== Caenorhabditis elegans F-box domain-containing protein (pes-2.1) [G5ECQ5] ==

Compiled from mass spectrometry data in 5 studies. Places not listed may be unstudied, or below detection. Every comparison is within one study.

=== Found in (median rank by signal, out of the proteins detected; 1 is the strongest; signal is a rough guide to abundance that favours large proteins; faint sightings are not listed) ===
• embryo	rank 750 of 1900 (1 study)
• whole organism	rank 3000 of 5200 (2 studies, 2800 to 3200)

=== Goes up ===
• ufd-3 mutant vs wild type — whole Caenorhabditis elegans worms — 7.2× (n=3)

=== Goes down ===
• day 6 vs day 0, wild type — insoluble protein aggregates from Caenorhabditis elegans — 3.1× (n=3)